**Gallus gallus E3 UFM1-protein ligase 1 (UFL1)**

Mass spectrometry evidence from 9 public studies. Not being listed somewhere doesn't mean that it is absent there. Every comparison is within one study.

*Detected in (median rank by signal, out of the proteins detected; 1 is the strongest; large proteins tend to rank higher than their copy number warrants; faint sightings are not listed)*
- DT40 cells  #1200 of 5100 (2 studies, 1200 to 1300)
- chondrogenic micromass culture  #1400 of 5900 (1 study)
- embryonic fibroblasts  #910 of 2300 (1 study)
- liver  #1500 of 5300 (1 study)
- bursa of Fabricius (Gallus gallus with Reticuloendotheliosis virus)  #1900 of 5600 (1 study)
- midbrain  #2600 of 5800 (1 study)
- brain  #2900 of 6300 (1 study)

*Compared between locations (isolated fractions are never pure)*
- migrasomes (collagen) vs cell body, in Gallus gallus embryo cells: 1.4x lower (n=3)
- migrasomes (trypsin) vs cell body, in Gallus gallus embryo cells: 1.5x lower (n=2)